## Apis mellifera LOC409713 – Aldolase_II domain-containing protein [A0A088AEU8]

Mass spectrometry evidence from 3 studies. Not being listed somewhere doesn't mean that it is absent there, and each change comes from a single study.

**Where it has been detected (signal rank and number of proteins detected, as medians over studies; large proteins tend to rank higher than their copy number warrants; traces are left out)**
- sperm | #370 of 3400 (1 study)
- whole body | #450 of 1700 (1 study)
- antenna | #260 of 380 (1 study)